hypB, Hydrogenase maturation factor HypB, Cupriavidus necator

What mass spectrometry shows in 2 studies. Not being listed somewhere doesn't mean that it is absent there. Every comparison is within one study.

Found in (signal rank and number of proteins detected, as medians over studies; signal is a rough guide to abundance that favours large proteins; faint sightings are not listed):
- cultured cells [#140 of 3100 (2 studies, 28 to 240)]

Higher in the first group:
- 5% CO2 vs 0.05% CO2, in Cupriavidus necator H16 strain 2071 autotrophic cultures: 1.5-fold (n=3)

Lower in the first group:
- dilution rate 0.25 per h vs 0.05 per h, both fructose-limited, in Cupriavidus necator H16 cells from substrate-limited chemostats: 3.6-fold (n=4)